RCN2, Uncharacterized protein in Gallus gallus [A0A1D5P5X1]

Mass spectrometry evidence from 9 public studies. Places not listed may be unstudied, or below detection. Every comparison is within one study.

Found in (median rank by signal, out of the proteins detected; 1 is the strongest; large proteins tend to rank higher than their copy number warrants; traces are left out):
- brain: #530 of 6300 (1 study)
- embryonic fibroblasts: #520 of 2300 (1 study)
- midbrain: #1100 of 5800 (1 study)
- DT40 cells: #1300 of 5100 (2 studies, 400 to 2200)
- liver: #1700 of 5300 (1 study)
- chondrogenic micromass culture: #2000 of 5900 (1 study)
- bursa of Fabricius (Gallus gallus with Reticuloendotheliosis virus): #2200 of 5600 (1 study)

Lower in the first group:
- day 15 vs day 1 of chondrogenic culture — chondrogenic micromass cultures from chicken embryonic limb bud chondroprogenitor cells — 2x (n=3)
- day 6 vs day 1 of chondrogenic culture — chondrogenic micromass cultures from chicken embryonic limb bud chondroprogenitor cells — 10x (n=3)

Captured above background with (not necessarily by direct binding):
- anti-GFP pull-down of PCM1-GFP vs IgG control pull-down, in CEP152 knockout cells — pull-downs of centriolar satellites from sucrose gradient fractions of chicken CEP152 knockout DT40 cells expressing PCM1-GFP — quantified only in anti-GFP PCM1 (n=3)

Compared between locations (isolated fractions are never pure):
- migrasomes (collagen) vs cell body — Gallus gallus embryo cells — 2.8x higher (n=3)
- migrasomes (trypsin) vs cell body — Gallus gallus embryo cells — 2.3x higher (n=2)